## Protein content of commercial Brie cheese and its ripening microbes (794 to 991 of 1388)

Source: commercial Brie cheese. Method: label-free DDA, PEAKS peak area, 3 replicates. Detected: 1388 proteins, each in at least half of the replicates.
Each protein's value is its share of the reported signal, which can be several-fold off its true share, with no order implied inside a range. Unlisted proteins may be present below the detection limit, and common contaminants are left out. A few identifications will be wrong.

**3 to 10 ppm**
A0A3Q1M8Z2 (Large ribosomal subunit protein uL16) from Bos taurus; A0AAA9SAB9 (Ig-like domain-containing protein) from Bos taurus; ABO (ABO alpha 1-3-N-acetylgalactosaminyltransferase and alpha 1-3-galactosyltransferase) [A0AAA9S1H3] from Bos taurus; AGR2 (Anterior gradient 2 protein disulphide isomerase family member) [F1N3J3] from Bos taurus; ALDOA (Aldolase fructose-bisphosphate A) [A0A3Q1NGQ6] from Bos taurus; ARF3 (ADP ribosylation factor 3) [A0AAA9SUS5] from Bos taurus; argG (Argininosuccinate synthase) [Q5M2K2] from Streptococcus thermophilus; ARHGDIA (Rho GDP-dissociation inhibitor 1) [A0A452DJ82] from Bos taurus; BN980_GECA08s01792g (Adenosylhomocysteinase) [A0A0J9XBL7] from Geotrichum candidum; BNA5 (Kynureninase) [A0A0G4PP18] from Penicillium camemberti; C4A (Complement component 4A) [E1BH06] from Bos taurus; CATHL2 (Cathelicidin-2) [P19660] from Bos taurus; ccpA (Catabolite control protein A) [Q5M566] from Streptococcus thermophilus; CFI (Complement factor I) [A0A3Q1MIF4] from Bos taurus; CLEC3B (C-type lectin domain family 3 member B) [A0A452DIU4] from Bos taurus.
CTSB (Cathepsin B) [P07688] from Bos taurus; CTSL (Procathepsin L) [P25975] from Bos taurus; DEHA2A11044g (non-chaperonin molecular chaperone ATPase) [Q6BYA6] from Debaryomyces hansenii; DEHA2B14454g (Prohibitin) [Q6BW45] from Debaryomyces hansenii; DEHA2G23562g (Proteasome subunit alpha type) [Q6BGV7] from Debaryomyces hansenii; DV451_000506 (Succinate dehydrogenase [ubiquinone] flavoprotein subunit mitochondrial) [A0A9P5GB40] from Geotrichum candidum; DV451_002316 (40S ribosomal protein S14) [A0A9P5KU84] from Geotrichum candidum; EEF1A1 (Elongation factor 1-alpha 1) [P68103] from Bos taurus; ENO1 (Enolase 1) [A0AAA9S783] from Bos taurus; fbaA (Fructose-bisphosphate aldolase) [Q9CED4] from Lactococcus lactis; FOLR1 (Folate receptor alpha) [P02702] from Bos taurus; glcK (Glucokinase) [Q5M4Y5] from Streptococcus thermophilus; GNB1 (Guanine nucleotide-binding protein G(I)/G(S)/G(T) subunit beta-1) [P62871] from Bos taurus; GPRC5B (G protein-coupled receptor class C group 5 member B) [F6QNA8] from Bos taurus; groEL (Chaperonin GroEL) [Q031S8] from Lactococcus lactis.
guaB (Inosine-5'-monophosphate dehydrogenase) [Q03CJ2] from Lacticaseibacillus paracasei; guaB (Inosine-5'-monophosphate dehydrogenase) [Q9CIY6] from Lactococcus lactis; H2BC18 (H2B clustered histone 18) [A0AAA9S106] from Bos taurus; HCR1 (Eukaryotic translation initiation factor 3 subunit J) [A0A0G4PLT9] from Penicillium camemberti; HP (Haptoglobin) [Q2TBU0] from Bos taurus; HSPA8 (Heat shock cognate 71 kDa protein) [A0A3Q1LMS5] from Bos taurus; hup (DNA-binding protein HU) [Q9CI64] from Lactococcus lactis; KLLA0_D16522g (dihydrolipoyllysine-residue succinyltransferase) [Q6CQK0] from Kluyveromyces lactis; KLLA0_E23651g (KLLA0E23651p) [Q6CM20] from Kluyveromyces lactis; KRAS (KRAS proto-onco, GTPase) [A0A3Q1LMP2] from Bos taurus; LRG1 (Leucine rich alpha-2-glycoprotein 1) [A0AAA9TBW3] from Bos taurus; MET3 (Sulfate adenylyltransferase) [A0A0G4P1L0] from Penicillium camemberti; metK (S-adenosylmethionine synthase) [Q5M434] from Streptococcus thermophilus; MYH2 (Myosin-2) [Q9BE41] from Bos taurus; MYH7 (Myosin-7) [F1MM07] from Bos taurus.
NRAS (small monomeric GTPase) [A5D7R9] from Bos taurus; PCAMFM013_S001g000122 (peptidylprolyl isomerase) [A0A0G4NSY2] from Penicillium camemberti; PCAMFM013_S001g000765 (Saccharopine dehydrogenase) [A0A0G4NUQ0] from Penicillium camemberti; PCAMFM013_S002g000036 (Thioredoxin-like) [A0A0G4NVM1] from Penicillium camemberti; PCAMFM013_S002g000193 (Glycogen debranching enzyme) [A0A0G4NW80] from Penicillium camemberti; PCAMFM013_S002g000247 (Str. FM013) [A0A0G4NWA7] from Penicillium camemberti; PCAMFM013_S002g000248 (Glutathione S-transferase N-terminal) [A0A0G4NWC3] from Penicillium camemberti; PCAMFM013_S002g000532 (AICARFT/IMPCHase bienzyme) [A0A0G4NX14] from Penicillium camemberti; PCAMFM013_S002g000557 (Proteasome subunit beta) [A0A0G4NX35] from Penicillium camemberti; PCAMFM013_S002g000565 (Proteasome subunit beta) [A0A0G4NXC5] from Penicillium camemberti; PCAMFM013_S003g000041 (Str. FM013) [A0A0G4NYT7] from Penicillium camemberti; PCAMFM013_S003g000371 (Adenylyl-sulfate kinase) [A0A0G4NZT5] from Penicillium camemberti; PCAMFM013_S003g000392 (FAD-dependent pyridine nucleotide-disulphide oxidoreductase) [A0A0G4NZU7] from Penicillium camemberti; PCAMFM013_S003g000527 (Mitochondrial substrate carrier) [A0A0G4P075] from Penicillium camemberti; PCAMFM013_S003g000657 (Protein phosphatase 2C-related) [A0A0G4P0L9] from Penicillium camemberti.
PCAMFM013_S003g000702 (Str. FM013) [A0A0G4P0R2] from Penicillium camemberti; PCAMFM013_S003g000723 (Cell division/GTP binding protein) [A0A0G4P0U1] from Penicillium camemberti; PCAMFM013_S004g000008 (NADH dehydrogenase [ubiquinone] 1 beta subcomplex subunit 9) [A0A0G4P1B0] from Penicillium camemberti; PCAMFM013_S004g000024 (Nicotinate-nucleotide pyrophosphorylase [carboxylating]) [A0A0G4P1C5] from Penicillium camemberti; PCAMFM013_S004g000179 (aspartyl aminopeptidase) [A0A0G4P1T1] from Penicillium camemberti; PCAMFM013_S004g000198 (Fumarylacetoacetase C-terminal-related) [A0A0G4P1W9] from Penicillium camemberti; PCAMFM013_S004g000444 (Sugar/inositol transporter) [A0A0G4P2N1] from Penicillium camemberti; PCAMFM013_S004g000483 (Oxidation resistance protein 1) [A0A0G4P2J6] from Penicillium camemberti; PCAMFM013_S004g000493 (Formate-tetrahydrofolate ligase FTHFS) [A0A0G4P2K4] from Penicillium camemberti; PCAMFM013_S004g000515 (Glucose-6-phosphate 1-dehydrogenase) [A0A0G4P2P0] from Penicillium camemberti; PCAMFM013_S004g000518 (D-lactate dehydratase) [A0A0G4P2M8] from Penicillium camemberti; PCAMFM013_S004g000606 (Aldehyde/histidinol dehydrogenase) [A0A0G4P2X1] from Penicillium camemberti; PCAMFM013_S004g000668 (Glycogen debranching enzyme GlgX) [A0A0G4P338] from Penicillium camemberti; PCAMFM013_S005g000208 (Mitochondrial inner membrane translocase complex subunit Tim17/22) [A0A0G4P414] from Penicillium camemberti; PCAMFM013_S005g000210 (Succinyl-CoA:3-ketoacid-coenzyme A transferase) [A0A0G4P3X9] from Penicillium camemberti.
PCAMFM013_S005g000240 (Aldehyde dehydrogenase) [A0A0G4P404] from Penicillium camemberti; PCAMFM013_S005g000435 (Short-chain dehydrogenase/reductase SDR) [A0A0G4P4M7] from Penicillium camemberti; PCAMFM013_S005g000580 (Mitochondrial substrate carrier) [A0A0G4P525] from Penicillium camemberti; PCAMFM013_S005g000605 (Hydantoinase/oxoprolinase) [A0A0G4P550] from Penicillium camemberti; PCAMFM013_S006g000040 (E1 ubiquitin-activating enzyme) [A0A0G4P5B4] from Penicillium camemberti; PCAMFM013_S006g000470 (methylmalonate-semialdehyde dehydrogenase (CoA acylating)) [A0A0G4P6H8] from Penicillium camemberti; PCAMFM013_S007g000070 (Tryptophan synthase) [A0A0G4P752] from Penicillium camemberti; PCAMFM013_S007g000104 (Cytochrome c oxidase subunit) [A0A0G4P712] from Penicillium camemberti; PCAMFM013_S007g000333 (Eukaryotic translation initiation factor 2 alpha subunit) [A0A0G4P7T4] from Penicillium camemberti; PCAMFM013_S007g000408 (cysteine desulfurase) [A0A0G4P808] from Penicillium camemberti; PCAMFM013_S008g000255 (Mitogen-activated protein kinase) [A0A0G4P941] from Penicillium camemberti; PCAMFM013_S008g000356 (cAMP-dependent protein kinase regulatory subunit) [A0A0G4P9E3] from Penicillium camemberti; PCAMFM013_S008g000357 (Str. FM013) [A0A0G4P9D0] from Penicillium camemberti; PCAMFM013_S009g000139 (Zinc finger CCCH-type) [A0A0G4PA93] from Penicillium camemberti; PCAMFM013_S009g000186 (Pyridoxal phosphate-dependent enzyme beta subunit) [A0A0G4PAA0] from Penicillium camemberti.
PCAMFM013_S009g000198 (Cupin RmlC-type) [A0A0G4PAB6] from Penicillium camemberti; PCAMFM013_S009g000235 (Indoleamine 2 3-dioxygenase) [A0A0G4PAG7] from Penicillium camemberti; PCAMFM013_S009g000275 (Chaperone DnaJ) [A0A0G4PAL4] from Penicillium camemberti; PCAMFM013_S010g000073 (Pyridoxal phosphate-dependent transferase major domain) [A0A0G4PBG7] from Penicillium camemberti; PCAMFM013_S010g000263 (Like-Sm ribonucleoprotein (LSM) domain) [A0A0G4PBY9] from Penicillium camemberti; PCAMFM013_S011g000131 (NADH dehydrogenase I D subunit) [A0A0G4PCW6] from Penicillium camemberti; PCAMFM013_S011g000237 (FK506-binding protein) [A0A0G4PD35] from Penicillium camemberti; PCAMFM013_S011g000254 (argininosuccinate synthase) [A0A0G4PD59] from Penicillium camemberti; PCAMFM013_S013g000055 (SIMPL domain-containing protein) [A0A0G4PEQ3] from Penicillium camemberti; PCAMFM013_S013g000105 (alpha-1 2-Mannosidase) [A0A0G4PF10] from Penicillium camemberti; PCAMFM013_S013g000208 (Alcohol dehydrogenase superfamily zinc-containing) [A0A0G4PFC0] from Penicillium camemberti; PCAMFM013_S013g000231 (isoleucine--tRNA ligase) [A0A0G4PF87] from Penicillium camemberti; PCAMFM013_S013g000321 (Fatty acid synthase beta subunit fungi) [A0A0G4PFK5] from Penicillium camemberti; PCAMFM013_S014g000011 (Calponin-homology) [A0A0G4PFR8] from Penicillium camemberti; PCAMFM013_S015g000038 (Blue (Type 1) copper domain) [A0A0G4PGR9] from Penicillium camemberti.
PCAMFM013_S015g000166 (Probable electron transfer flavoprotein subunit beta) [A0A0G4PH72] from Penicillium camemberti; PCAMFM013_S016g000169 (26S proteasome regulatory subunit RPN1) [A0A0G4PI60] from Penicillium camemberti; PCAMFM013_S017g000075 (sphingolipid C(9)-methyltransferase) [A0A0G4PI79] from Penicillium camemberti; PCAMFM013_S017g000285 (DUF2433 domain-containing protein) [A0A0G4PIS0] from Penicillium camemberti; PCAMFM013_S017g000288 (Patched) [A0A0G4PIQ5] from Penicillium camemberti; PCAMFM013_S018g000011 (Str. FM013) [A0A0G4PJF6] from Penicillium camemberti; PCAMFM013_S018g000082 (Thioredoxin-like fold) [A0A0G4PJ80] from Penicillium camemberti; PCAMFM013_S019g000175 (ATPase F0 complex subunit G mitochondrial) [A0A0G4PKP8] from Penicillium camemberti; PCAMFM013_S020g000093 (Polyadenylate-binding protein) [A0A0G4PKR2] from Penicillium camemberti; PCAMFM013_S020g000236 (Heat shock chaperonin-binding) [A0A0G4PKX9] from Penicillium camemberti; PCAMFM013_S021g000102 (Uncharacterized protein) [A0A0G4PL79] from Penicillium camemberti; PCAMFM013_S021g000132 (Short-chain dehydrogenase/reductase SDR) [A0A0G4PLB1] from Penicillium camemberti; PCAMFM013_S021g000182 (Str. FM013) [A0A0G4PLG4] from Penicillium camemberti; PCAMFM013_S021g000190 (Peptide hydrolase) [A0A0G4PLG9] from Penicillium camemberti; PCAMFM013_S021g000193 (Ribosomal protein L13) [A0A0G4PM69] from Penicillium camemberti.
PCAMFM013_S021g000208 (Glutaredoxin eukaryotic/virial) [A0A0G4PM90] from Penicillium camemberti; PCAMFM013_S022g000141 (t-SNARE) [A0A0G4PMU4] from Penicillium camemberti; PCAMFM013_S024g000080 (Calmodulin) [A0A0G4PN49] from Penicillium camemberti; PCAMFM013_S024g000141 (Str. FM013) [A0A0G4PP47] from Penicillium camemberti; PCAMFM013_S025g000049 (Cleavage/polyadenylation specificity factor 25kDa subunit) [A0A0G4PPE7] from Penicillium camemberti; PCAMFM013_S025g000103 (HpcH/HpaI aldolase) [A0A0G4PNU7] from Penicillium camemberti; PCAMFM013_S025g000163 (Glycogen [starch] synthase) [A0A0G4PNZ1] from Penicillium camemberti; PCAMFM013_S027g000009 (Cell division control protein 42 homolog) [A0A0G4PPJ4] from Penicillium camemberti; PCAMFM013_S027g000069 (WD40/YVTN repeat-like-containing domain) [A0A0G4PPT5] from Penicillium camemberti; PCAMFM013_S027g000102 (N-acetylglucosamine-6-phosphate deacetylase) [A0A0G4PQJ1] from Penicillium camemberti; PCAMFM013_S029g000117 (Primosome PriB/single-strand DNA-binding) [A0A0G4PRG1] from Penicillium camemberti; PCAMFM013_S031g000077 (DUF1993 domain-containing protein) [A0A0G4PR69] from Penicillium camemberti; PCAMFM013_S033g000021 (Indigoidine synthase A like protein) [A0A0G4PSI5] from Penicillium camemberti; PCAMFM013_S033g000100 (Aldo/keto reductase) [A0A0G4PRW6] from Penicillium camemberti; PCAMFM013_S034g000003 (ATPase V1/A1 complex subunit E) [A0A0G4PRZ0] from Penicillium camemberti.
PCAMFM013_S034g000008 (Str. FM013) [A0A0G4PRZ5] from Penicillium camemberti; PCAMFM013_S034g000019 (Str. FM013) [A0A0G4PST6] from Penicillium camemberti; PCAMFM013_S034g000033 (Str. FM013) [A0A0G4PS20] from Penicillium camemberti; PCAMFM013_S034g000057 (FAD-dependent pyridine nucleotide-disulphide oxidoreductase) [A0A0G4PS30] from Penicillium camemberti; PCAMFM013_S034g000062 (Cys/Met metabolism pyridoxal phosphate-dependent enzyme) [A0A0G4PS33] from Penicillium camemberti; PCAMFM013_S035g000070 (Glutathione S-transferase N-terminal) [A0A0G4PSP0] from Penicillium camemberti; PCAMFM013_S036g000027 (Str. FM013) [A0A0G4PTH4] from Penicillium camemberti; PCAMFM013_S037g000075 (DUF221-domain-containing protein) [A0A0G4PTV3] from Penicillium camemberti; PCAMFM013_S039g000072 (Mitochondrial substrate carrier) [A0A0G4PTL8] from Penicillium camemberti; PCAMFM013_S042g000013 (UDP-N-acetylglucosamine diphosphorylase) [A0A0G4PUY8] from Penicillium camemberti; PCAMFM013_S042g000055 (D-xylulose reductase) [A0A0G4PUJ7] from Penicillium camemberti; PCAMFM013_S045g000023 (Small nuclear ribonucleoprotein Sm D1) [A0A0G4PVH2] from Penicillium camemberti; PCAMFM013_S045g000039 (Alpha/beta hydrolase fold-1) [A0A0G4PUR9] from Penicillium camemberti; PCAMFM013_S045g000045 (2 3-cyclic-nucleotide 2-phosphodiesterase) [A0A0G4PVH5] from Penicillium camemberti; PCAMFM013_S045g000050 (proteasome endopeptidase complex) [A0A0G4PVI0] from Penicillium camemberti.
PCAMFM013_S051g000019 (proteasome endopeptidase complex) [A0A0G4PVS9] from Penicillium camemberti; PCAMFM013_S055g000032 (Cell division/GTP binding protein) [A0A0G4PW98] from Penicillium camemberti; PEBP1 (Phosphatidylethanolamine-binding protein 1) [P13696] from Bos taurus; PKM (Pyruvate kinase) [A5D984] from Bos taurus; PLG (Plasminogen) [P06868] from Bos taurus; PRDX4 (thioredoxin-dependent peroxiredoxin) [A0A452DI43] from Bos taurus; PRSS23 (Serine protease 23) [A0AAA9S8E2] from Bos taurus; PTHLH (Parathyroid hormone-related protein) [P58073] from Bos taurus; purC (Phosphoribosylaminoimidazole-succinocarboxamide synthase) [Q5M6J8] from Streptococcus thermophilus; purL (Phosphoribosylformylglycinamidine synthase II (FGAM synthetase)) [Q5M6J7] from Streptococcus thermophilus; purM (Phosphoribosylformylglycinamidine cyclo-ligase) [Q5M6J5] from Streptococcus thermophilus; RAC2 (Ras-related C3 botulinum toxin substrate 2) [Q9TU25] from Bos taurus; RAP1B (RAP1B member of RAS onco family) [A0AAA9T0L1] from Bos taurus; RNASE2 (Ribonuclease A family member 2) [A0A3Q1LIW8] from Bos taurus; rplL (Large ribosomal subunit protein bL12) [Q5M5F1] from Streptococcus thermophilus.
rplP (Large ribosomal subunit protein uL16) [Q02W31] from Lactococcus lactis; rplU (Large ribosomal subunit protein bL21) [Q5M5P7] from Streptococcus thermophilus; rpmB (Large ribosomal subunit protein bL28) [Q5M294] from Streptococcus thermophilus; rpmC (Large ribosomal subunit protein uL29) [Q5M2C1] from Streptococcus thermophilus; rpsE (Small ribosomal subunit protein uS5) [Q9CDY0] from Lactococcus lactis; rpsG (Small ribosomal subunit protein uS7) [Q034X7] from Lacticaseibacillus paracasei; rpsH (Small ribosomal subunit protein uS8) [Q02W39] from Lactococcus lactis; rpsR (Small ribosomal subunit protein bS18) [Q5M2Q5] from Streptococcus thermophilus; SDHA (Succinate dehydrogenase [ubiquinone] flavoprotein subunit mitochondrial) [A0A3Q1MCH3] from Bos taurus; SERPIND1 (Serpin family D member 1) [F6R4P6] from Bos taurus; SIL1 (SIL1 nucleotide exchange factor) [A0AAA9SB18] from Bos taurus; SLC39A8 (Solute carrier family 39 member 8) [E1BQ28] from Bos taurus; SSC1 (Heat shock protein SSC1) [W0T8D4] from Kluyveromyces marxianus; TGFB2 (Transforming growth factor beta-2 proprotein) [P21214] from Bos taurus; THBS1 (Thrombospondin 1) [A0A3Q1MQV3] from Bos taurus.
TMBIM1 (PP1201 protein) [Q6QRN7] from Bos taurus; TUBB1 (Tubulin beta chain) [A0A3Q1M442] from Bos taurus; VWA1 (von Willebrand factor A domain-containing protein 1) [A0A452DJ03] from Bos taurus.

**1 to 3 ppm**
ACS2 (Acetyl-coenzyme A synthetase 2) [Q9Y7B5] from Kluyveromyces lactis; DAG1 (Dystroglycan 1) [A0A3Q1LQU4] from Bos taurus; DV451_002971 (Pyruvate dehydrogenase E1 component subunit alpha) [A0A9P5KU01] from Geotrichum candidum; FUCA1 (Tissue alpha-L-fucosidase) [Q2KIM0] from Bos taurus; lacB (Galactose-6-phosphate isomerase subunit LacB) [Q02VB9] from Lactococcus lactis; PCAMFM013_S004g000451 (Coatomer subunit alpha) [A0A0G4P2G7] from Penicillium camemberti; PCAMFM013_S005g000471 (NAD(P)-binding domain) [A0A0G4P4T5] from Penicillium camemberti; PCAMFM013_S008g000022 (acetyl-CoA C-acyltransferase) [A0A0G4P8D8] from Penicillium camemberti; PCAMFM013_S010g000176 (Protease-associated PA) [A0A0G4PBN8] from Penicillium camemberti; PCAMFM013_S019g000157 (Histidine phosphatase superfamily clade-2) [A0A0G4PJY4] from Penicillium camemberti; PCAMFM013_S020g000174 (Mannan endo-1 6-alpha-mannosidase) [A0A0G4PKT0] from Penicillium camemberti; PCAMFM013_S3Jg000066 (chitinase) [A0A0G4PZ75] from Penicillium camemberti; rpsK (Small ribosomal subunit protein uS11) [Q9CDY2] from Lactococcus lactis; STOM (STOM protein) [A8E4P3] from Bos taurus; stu1161 (Polar amino acid ABC uptake transporter ATP-binding protein) [Q5M445] from Streptococcus thermophilus.